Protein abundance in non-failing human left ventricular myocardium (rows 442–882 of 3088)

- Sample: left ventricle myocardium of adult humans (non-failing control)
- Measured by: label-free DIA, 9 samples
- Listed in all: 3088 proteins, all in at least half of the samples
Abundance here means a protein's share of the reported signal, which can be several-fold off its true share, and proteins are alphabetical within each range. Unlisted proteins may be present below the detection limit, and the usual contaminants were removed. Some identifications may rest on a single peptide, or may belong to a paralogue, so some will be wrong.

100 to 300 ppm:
- ACP1
- ADH1B
- ADIPOQ
- ADSS1
- AFG3L2
- AHCY
- ALDH4A1
- ALDH6A1
- ALDH7A1
- ANK2/ANK3
- APOBEC2
- APOOL
- ARHGDIA
- ATP1B1
- ATP5MK
- BCAT2
- BCKDHA
- BLVRB
- C8orf82
- CAMSAP3
- CANX
- CAPZB
- CAST
- CD59
- CES2
- CHCHD2
- CLIC1
- CLU
- CMPK1
- COL6A1
- COQ3
- CP
- CRMP1/DPYSL2
- CUTA
- DBI
- DBT
- DCTN2
- DNM1L
- DPYSL2
- DUSP3
- DYNC1H1
- DYSF
- EEF1A1P5
- EEF1D
- EHD1/EHD3/EHD2
- EHD4
- ELOB
- ERP29
- F9
- FGA
- FKBP1A
- FKBP2
- GANAB
- GBE1
- GCDH
- GDI1/GDI2
- GDI2
- GET3
- GSTM2
- GSTM3
- H1-0
- H2BC12/H2BC17/H2BC3/…
- H2BC17/H2BC3/H2BC21
- HINT2
- HNRNPA1L3/HNRNPA1
- HNRNPDL/HNRNPD
- HNRNPK
- HNRNPU
- IGHA1
- IGHG4
- ILK
- KGD4
- KRT8/VIM/DES/…
- LAMA2
- LAMC1
- LAP3
- LDHD
- LETM1
- LONP1
- MACROH2A1
- MT-ND1
- MTRES1
- MTX2
- MYH9
- NACA
- NAMPT
- NAXE
- NCEH1
- NDUFB2
- NDUFB5
- NIPSNAP3B
- NME1
- OBSCN
- PCBP1
- PCBP2
- PCCA
- PCCB
- PCMT1
- PDCD5
- PGP
- PPP1CB
- PRELP
- PREP
- PSMA7/PSMA8
- PSMB5
- PTGES2
- RAB18
- RAB7A
- RAN
- RAP1A
- RHOC/RHOA
- RPL18
- RPL22
- RPL6
- RPN1
- RPP38
- RPS27A
- RPS28
- RPS6
- S100A4
- SAR1A/SAR1B
- SERPINC1
- SLMAP
- SMIM20
- ST13
- STIP1
- SYNPO
- TMSB4X
- TRIM33
- UFM1
- UNC45B
- USP4
- WARS1

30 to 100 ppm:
- A1BG
- AAMDC
- ABHD10
- ACAD8
- ACADSB
- ACTBL2
- ACTR1A
- ACTR2
- ADPRH/ADPRHL1
- AHSG
- AKR1A1
- ALDH1A1/ALDH2
- ANK3
- ANKRD1
- ANXA1
- ANXA3
- AP2A2/AP2A1
- APEH
- ARF1
- ARF4/ARF1/ARF5
- ARMC1
- ARPC2
- ARPC3
- ARPC4
- ARPC5L
- ASAH1
- ATAD1
- ATIC
- ATP1A3
- AUH
- BCAM
- BCKDHB
- BCS1L
- C11orf54
- C1QBP
- C4A
- C9
- CAMK2D
- CAND2
- CAP2
- CAPN2
- CAPNS1
- CAVIN2
- CAVIN3
- CAVIN4
- CCDC141
- CCT2
- CCT3
- CCT4
- CCT6A
- CCT7
- CCT8
- CDC42
- CENPE
- CFB
- CLIC4
- CLIC5
- CMBL
- CNBP
- CNDP2
- COL15A1
- COMT
- COMTD1
- COPS4
- COQ10A
- COQ5
- COQ6
- COQ7
- COX20
- CPNE3
- CPT1A/CPT1B
- CPT2
- CRAT
- CSDC2
- CTNNA1
- CTNNA2/CTNNA1
- CTNNA3
- CTTN
- CYB5A
- DCTN1
- DDB1
- DDX1
- DDX39A/DDX39B
- DDX3X
- DNAJA3
- DNAJC11
- DPYSL3/DPYSL2
- DSG2
- DYNLL2
- DYNLRB1
- ECHDC2
- EEF1B2
- EEF1G
- EIF4A3/EIF4A1/EIF4A2
- EIF4H
- ENDOG
- FAHD1
- FAHD2A
- FBN1
- FECH
- FGG
- FIS1
- FKBP3
- FN3K
- GAA
- GART
- GC
- GLRX5
- GNB1/GNB2/GNB4
- GNB2
- GPX1
- GPX4
- GRPEL1
- GSR
- GSTM1/GSTM2/GSTM4
- H2AZ1/H2AZ2
- HDHD2
- HHATL
- HIBCH
- HMGB1
- HNRNPA1
- HNRNPC
- HNRNPH1/HNRNPH2
- HNRNPL
- HNRNPM
- HP/HPR
- HSD17B12
- HSD17B8
- HSPA4
- HSPA4L/HSPA4/HSPH1
- ILVBL
- IMPA1
- IMPDH2
- ISOC2
- ITGA7
- ITGB1
- IVD
- KIF20B
- KIF5B
- LACTB
- LAMB2
- LANCL1
- LBP
- LGALS3
- LMNB2
- LRG1
- LTA4H
- LYPLA1
- LYPLAL1
- MCCC1
- MCEE
- MCTS1
- ME2
- MLYCD
- MMUT
- MPC2
- MPI
- MPST
- MSN
- MT-ND5
- MTARC2
- MTCH2
- MTFR1L
- MTHFD1
- MYH14
- MYL12B/MYL12A
- MYL6B/MYL6
- MYL7
- MYL9
- MYO1C
- MYPN
- NAP1L1
- NARS1
- NCAM1
- NCL
- NDRG2
- NDRG4
- NDUFA1
- NDUFAB1
- NDUFAF2
- NDUFB6
- NDUFB7
- NDUFV3
- NEDD8
- NES
- NEXN
- NHLRC2
- NIBAN1
- NID1/NID2
- NID2
- NIPSNAP3A
- NIT2
- NLRX1
- NOL3
- NOTCH2
- NRAP
- NSFL1C
- NUTF2
- OLA1
- ORM2
- PACSIN3
- PAFAH1B1
- PALMD
- PCYOX1
- PDCD6IP
- PDK1
- PDP1
- PDXP
- PEA15
- PFDN2
- PFDN5
- PFN2
- PGD
- PGRMC2
- PLIN3
- PPA1
- PPA2
- PPIF
- PPP1CC/PPP1CA/PPP1CB
- PPP1R12B
- PPP2CA
- PRKACA
- PRKAR2A
- PSMA2
- PSMA4
- PSMA5
- PSMA6
- PSMB1
- PSMB6
- PSMB7
- PSMC2
- PSMD11
- PSME1
- PTGDS
- PTGR2
- PTGR3
- RAB2A
- RAB5A/RAB5C/RAB5B
- RAB6A
- RAC1
- RAC3/RAC1
- RACK1
- RARS1
- RDH13
- RIDA
- ROMO1
- RPL11
- RPL12
- RPL13
- RPL26/RPL26L1
- RPL29
- RPL4
- RPL7
- RPL8
- RPLP0
- RPS18
- RPS21
- RPS3
- RPS4X
- RPS8
- RTRAF
- RYR1/RYR2
- S100A10
- SAMM50
- SCCPDH
- SCO1
- SEPTIN7
- SERPINB1/SERPINB9
- SERPING1
- SERPINH1
- SFXN1
- SH3BGR
- SKP1
- SLC2A4
- SLC8A1
- SNRPE
- SOD3
- SPATA20
- SPR
- SRSF7
- STOML2
- SUOX
- SVIL
- TAGLN2
- TALDO1
- TAX1BP3
- TBC1D24
- TCP1
- TIMM8A
- TIMMDC1
- TINAGL1
- TLN2
- TMX4
- TOMM22
- TPD52L2
- TST
- TTR
- TUBA3E
- TUBB2A/TUBB2B
- TUBB3/TUBB6
- TUBB6
- TXN
- TXNL1
- UBQLN4/UBQLN1
- UGGT1
- UQCR11
- USP5
- WDR91